Homo sapiens TRPC1 (Short transient receptor potential channel 1)

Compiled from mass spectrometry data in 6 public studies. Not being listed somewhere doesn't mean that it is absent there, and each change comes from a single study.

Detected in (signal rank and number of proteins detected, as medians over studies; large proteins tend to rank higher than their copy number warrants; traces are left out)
- colorectal tumor	rank 2100 of 10000 (1 study)
- blastocyst	rank 2600 of 5800 (1 study)

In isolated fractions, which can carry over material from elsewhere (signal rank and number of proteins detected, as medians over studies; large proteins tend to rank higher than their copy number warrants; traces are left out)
- foreskin fibroblasts, nucleus	rank 1100 of 4500 (1 study)

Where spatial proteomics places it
- nucleus (UniProt gives cell membrane)	NCI-H1975 cells, NCI-H2009 cells

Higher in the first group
- human MIA PaCa-2 pancreatic cancer cells; JPH203 vs untreated: 1.4x (n=3)

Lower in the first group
- human A431 epidermoid carcinoma cells; gefitinib (48 h) vs untreated, both with control siRNA: 1.4x (n=3)
- human A431 epidermoid carcinoma cells; gefitinib (48 h) vs untreated, both with BCL6 siRNA: 1.3x (n=3)
- human NCI-H1944 lung adenocarcinoma cells; IFN-γ (48 h) vs no IFN-γ, both with PTP4A1 siRNA: 1.3x (n=3)